PGAP1 (GPI inositol-deacylase), Gallus gallus

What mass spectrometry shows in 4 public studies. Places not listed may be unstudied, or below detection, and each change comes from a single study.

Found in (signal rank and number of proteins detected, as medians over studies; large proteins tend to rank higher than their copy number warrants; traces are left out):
* liver  no. 1700 of 5300 (1 study)
* brain  no. 2400 of 6300 (1 study)
* bursa of Fabricius (Gallus gallus with Reticuloendotheliosis virus)  no. 3000 of 5600 (1 study)

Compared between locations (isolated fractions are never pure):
* migrasomes (collagen) vs cell body, in Gallus gallus embryo cells: 2.3× higher (n=3)
* migrasomes (trypsin) vs cell body, in Gallus gallus embryo cells: 2× higher (n=2)